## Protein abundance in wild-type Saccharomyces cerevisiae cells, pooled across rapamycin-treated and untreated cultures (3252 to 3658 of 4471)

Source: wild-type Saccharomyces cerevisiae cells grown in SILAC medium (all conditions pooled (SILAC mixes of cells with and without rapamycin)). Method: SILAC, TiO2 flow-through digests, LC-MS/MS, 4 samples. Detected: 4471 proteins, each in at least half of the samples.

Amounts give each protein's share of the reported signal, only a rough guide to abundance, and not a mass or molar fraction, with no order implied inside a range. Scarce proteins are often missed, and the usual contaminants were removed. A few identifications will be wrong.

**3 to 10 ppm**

| gene | accession |
| --- | --- |
| ACE2 | P21192 |
| ADR1 | P07248 |
| AEP1 | P32493 |
| AGE1 | Q04412 |
| AIM23 | P47015 |
| AIM34 | Q03673 |
| AIR2 | Q12476 |
| ALF1 | P53904 |
| ALG13 | P53178 |
| ALK1 | P43633 |
| ALY1 | P36117 |
| AME1 | P38313 |
| APC4 | Q04601 |
| APC5 | Q08683 |
| ARL3 | Q02804 |
| ARP6 | Q12509 |
| ART5 | P53244 |
| ASI3 | P53983 |
| ATE1 | P16639 |
| ATF1 | P40353 |
| ATF2 | P53296 |
| ATG17 | Q06410 |
| ATG2 | P53855 |
| ATG38 | Q05789 |
| ATP20 | Q12233 |
| AUR1 | P36107 |
| AVT1 | P47082 |
| AVT3 | P36062 |
| AXL1 | P40851 |
| AZF1 | P41696 |
| BBP1 | Q12365 |
| BET1 | P22804 |
| BIO5 | P53744 |
| BMT6 | Q12291 |
| BOL3 | P39724 |
| BRN1 | P38170 |
| BST1 | P43571 |
| BTS1 | Q12051 |
| BTT1 | P40314 |
| BUD16 | P39988 |
| BUD17 | P53727 |
| BUD21 | Q08492 |
| BUD32 | P53323 |
| BXI1 | P48558 |
| CAF120 | P53836 |
| CAK1 | P43568 |
| CDC8 | P00572 |
| CEP3 | P40969 |
| CHS6 | P40955 |
| CHS7 | P38843 |
| CLF1 | Q12309 |
| CNE1 | P27825 |
| CNM67 | P53865 |
| COA3 | Q3E7B2 |
| COG2 | P53271 |
| COG5 | P53951 |
| COQ2 | P32378 |
| COQ3 | P27680 |
| COS9 | P36034 |
| COX11 | P19516 |
| COX5A | P00424 |
| COX7 | P10174 |
| COX8 | P04039 |
| CPR4 | P25334 |
| CRG1 | P38892 |
| CRZ1 | P53968 |
| CSE2 | P33308 |
| CSE4 | P36012 |
| CSF1 | Q12150 |
| CSM1 | P25651 |
| CSN12 | P47130 |
| CTI6 | Q08923 |
| CTK3 | P46963 |
| CTO1 | P25616 |
| CTR1 | P49573 |
| CTS2 | Q06350 |
| CUE4 | Q04201 |
| CUL3 | P53202 |
| CWC15 | Q03772 |
| DAL81 | P21657 |
| DAL82 | P21705 |
| DAS1 | P47005 |
| DBF20 | P32328 |
| DBP1 | P24784 |
| DCC1 | P25559 |
| DCW1 | P36091 |
| DGA1 | Q08650 |
| DIB1 | Q06819 |
| DNA2 | P38859 |
| DNF3 | Q12674 |
| DOT1 | Q04089 |
| DUG3 | P53871 |
| EAF6 | P47128 |
| ECM22 | Q05958 |
| ECM27 | P47144 |
| ECM30 | Q06673 |
| EDC1 | P53080 |
| EFM3 | P47163 |
| EGO2 | Q3E830 |
| ELO1 | P39540 |
| EMA19 | Q12155 |
| EMC10 | Q12025 |
| ENV9 | Q08651 |
| EPT1 | P22140 |
| ERP3 | Q12403 |
| ERV2 | Q12284 |
| ETP1 | P38748 |
| FAD1 | P38913 |
| FAF1 | P40546 |
| FMC1 | P40491 |
| FMT1 | P32785 |
| FOX2 | Q02207 |
| FUS1 | P11710 |
| FZF1 | P32805 |
| GCR1 | P07261 |
| GDT1 | P38301 |
| GEM1 | P39722 |
| GEP4 | P38812 |
| GID7 | P25569 |
| GIS4 | Q04233 |
| GND2 | P53319 |
| GPB2 | P39717 |
| GPI11 | Q06636 |
| GPI8 | P49018 |
| GTT3 | P39996 |
| GUD1 | Q07729 |
| GYP8 | P43570 |
| HAP5 | Q02516 |
| HFA1 | P32874 |
| HIT1 | P46973 |
| HOL1 | P53389 |
| HRT1 | Q08273 |
| HSH49 | Q99181 |
| HSK3 | P69852 |
| HSV2 | P50079 |
| HUA2 | Q12134 |
| INA17 | Q02888 |
| INP51 | P40559 |
| IPI1 | P38803 |
| ISA2 | Q12425 |
| KAR3 | P17119 |
| KTD1 | P39548 |
| KTR7 | P40504 |
| LAA2 | P32788 |
| LAC1 | P28496 |
| LAG1 | P38703 |
| LAM5 | P43560 |
| LAS21 | P40367 |
| LOT5 | P34234 |
| LRS4 | Q04087 |
| LST4 | P34239 |
| LUC7 | Q07508 |
| MAF1 | P41910 |
| MAG2 | Q06436 |
| MCH4 | Q08268 |
| MCM1 | P11746 |
| MET4 | P32389 |
| MET8 | P15807 |
| MGA2 | P40578 |
| MGR2 | Q02889 |
| MHF2 | Q3E829 |
| MIC12 | P38341 |
| MIC27 | P50945 |
| MIX23 | P38162 |
| MMR1 | Q06324 |
| MMS21 | P38632 |
| MNT3 | P40549 |
| MOB2 | P43563 |
| MPH1 | P40562 |
| MPP6 | P53725 |
| MRH4 | P53166 |
| MRP17 | P28778 |
| MRPL16 | P38064 |
| MRPL20 | P22354 |
| MRPL27 | P36526 |
| MRPL32 | P25348 |
| MRPL33 | P20084 |
| MRPL37 | P36532 |
| MRPL50 | P53724 |
| MRPL9 | P31334 |
| MRPS16 | Q02608 |
| MRX9 | Q07349 |
| MSK1 | P32048 |
| MSM1 | P22438 |
| MSO1 | P53604 |
| MTC3 | P53077 |
| MTC5 | Q03897 |
| MTQ2 | Q03920 |
| MUD1 | P32605 |
| MZM1 | Q03429 |
| NDC80 | P40460 |
| NHA1 | Q99271 |
| NOP19 | P53317 |
| NPC2 | Q12408 |
| NPP1 | P25353 |
| NPR2 | P39923 |
| NSE4 | P43124 |
| NSE5 | Q03718 |
| NSI1 | Q12457 |
| NTC20 | P38302 |
| NUD1 | P32336 |
| NUT2 | Q06213 |
| OAF1 | P39720 |
| OAF3 | P36023 |
| OCA5 | P38738 |
| OKP1 | P53298 |
| OM14 | P38325 |
| OPY2 | Q06810 |
| ORC1 | P54784 |
| ORC6 | P38826 |
| OST2 | P46964 |
| OST6 | Q03723 |
| OSW7 | P43611 |
| PCD1 | Q12524 |
| PDE2 | P06776 |
| PDH1 | Q12428 |
| PDS1 | P40316 |
| PEX13 | P80667 |
| PEX17 | P40155 |
| PFK26 | P40433 |
| PHO4 | P07270 |
| PIC2 | P40035 |
| PIF1 | P07271 |
| PKH3 | Q03306 |
| PMD1 | P32634 |
| POG1 | P40473 |
| POM33 | Q12164 |
| POP6 | P53218 |
| POP8 | P38208 |
| PPH3 | P32345 |
| PPN2 | P40152 |
| PRK1 | P40494 |
| PRP16 | P15938 |
| PRP3 | Q03338 |
| PRP39 | P39682 |
| PSD2 | P53037 |
| PSF1 | Q12488 |
| PSF3 | Q12146 |
| PSH1 | Q12161 |
| PUF2 | Q12221 |
| PXP1 | P39994 |
| RAD1 | P06777 |
| RAD10 | P06838 |
| RAD2 | P07276 |
| RAD33 | Q04231 |
| RAD4 | P14736 |
| RAD53 | P22216 |
| RAS1 | P01119 |
| RAV2 | Q03956 |
| RCN1 | P36054 |
| RCR2 | Q03446 |
| RDS3 | Q06835 |
| RGA2 | Q06407 |
| RGD3 | P38870 |
| RGP1 | P16664 |
| RHB1 | P25378 |
| RIM101 | P33400 |
| RIM15 | P43565 |
| RIM8 | P53179 |
| RKM2 | Q03942 |
| RMD5 | Q12508 |
| RPC31 | P17890 |
| RPL22B | P56628 |
| RPN14 | P53196 |
| RRP17 | Q04031 |
| RRT14 | P40470 |
| RTT101 | P47050 |
| SAP185 | P40856 |
| SAS4 | Q04003 |
| SAS5 | Q99314 |
| SAT4 | P25333 |
| SAW1 | P39735 |
| SBH1 | P52870 |
| SCC2 | Q04002 |
| SCW11 | P53189 |
| SDT1 | P53078 |
| SEC39 | Q12745 |
| SEF1 | P34228 |
| SEM1 | O94742 |
| SFL1 | P20134 |
| SFP1 | P32432 |
| SFT1 | P43682 |
| SHG1 | P38337 |
| SHR3 | Q02774 |
| SHY1 | P53266 |
| SKG6 | P32900 |
| SKN7 | P38889 |
| SKO1 | Q02100 |
| SKP2 | P42843 |
| SLP1 | Q12232 |
| SLU7 | Q02775 |
| SMF1 | P38925 |
| SND1 | Q04007 |
| SNU56 | Q03782 |
| SNX41 | Q04053 |
| SNZ2/SNZ3 | P53824 |
| SPP1 | Q03012 |
| SPP2 | Q02521 |
| SPP41 | P38904 |
| SPS19 | P32573 |
| SPT23 | P35210 |
| SPT3 | P06844 |
| SPT4 | P32914 |
| SRO77 | P38163 |
| SRS2 | P12954 |
| STB1 | P42845 |
| STE18 | P18852 |
| STE50 | P25344 |
| STF1 | P01098 |
| STP22 | P25604 |
| SVP26 | P38869 |
| SWD1 | P39706 |
| SWI4 | P25302 |
| SWI5 | P08153 |
| SYF1 | Q04048 |
| TAD1 | P53065 |
| TAF3 | Q12297 |
| TAP42 | Q04372 |
| TCM62 | P38228 |
| TDA2 | P40045 |
| TDA9 | Q04545 |
| TFB6 | Q08816 |
| TFC8 | Q12308 |
| TIM17 | P39515 |
| TIM22 | Q12328 |
| TMA10 | Q06177 |
| TOF2 | Q02208 |
| TPN1 | P53099 |
| TPO3 | Q06451 |
| TPO5 | P36029 |
| TRE2 | Q08693 |
| TRR2 | P38816 |
| TRS65 | P32893 |
| TTI1 | P36097 |
| TUS1 | Q06412 |
| TVP38 | P36164 |
| UAF30 | Q08747 |
| UBC8 | P28263 |
| UBP16 | Q02863 |
| UBP5 | P39944 |
| UBP7 | P40453 |
| UBX3 | Q12229 |
| UBX6 | P47049 |
| UFE1 | P41834 |
| UFO1 | Q04511 |
| UGO1 | Q03327 |
| UIP3 | P39547 |
| ULS1 | Q08562 |
| UME6 | P39001 |
| UPF3 | P48412 |
| UPS2 | P35200 |
| URA3 | P03962 |
| URH1 | Q04179 |
| URK1 | P27515 |
| USE1 | P53146 |
| UTR2 | P32623 |
| VAC7 | P53950 |
| VAM3 | Q12241 |
| VAM6 | Q07468 |
| VID28 | P40547 |
| VPS3 | P23643 |
| VPS34 | P22543 |
| VPS51 | P36116 |
| VPS70 | P47161 |
| VPS72 | Q03388 |
| VTA1 | Q06263 |
| WAR1 | Q03631 |
| WHI5 | Q12416 |
| YBL028C | P38202 |
| YBL086C | P38177 |
| YBR126W-A | Q8TGU7 |
| YBR197C | P38306 |
| YBR238C | P38330 |
| YCG1 | Q06680 |
| YDL057W | Q07379 |
| YDR115W | Q04598 |
| YDR514C | Q04408 |
| YFH7 | P43591 |
| YGL114W | P53134 |
| YGR021W | P53212 |
| YGR127W | P53275 |
| YHR177W | P38867 |
| YJL016W | P47072 |
| YJR011C | P47086 |
| YJR149W | P47177 |
| YKL069W | P36088 |
| YKL075C | P36083 |
| YKR011C | Q02209 |
| YLR283W | Q05867 |
| YLR326W | Q06170 |
| YLR345W | Q06137 |
| YLR352W | Q06479 |
| YLR363W-A | Q3E747 |
| YLR407W | Q06070 |
| YMC2 | P38087 |
| YMR1 | P47147 |
| YMR187C | Q03236 |
| YND1 | P40009 |
| YNL058C | P53947 |
| YOR238W | Q08634 |
| YOR289W | Q12012 |
| YPL108W | Q02872 |
| YPL150W | Q12152 |
| YPS3 | Q12303 |
| YRM1 | Q12340 |
| YVC1 | Q12324 |
| ZRT3 | P34240 |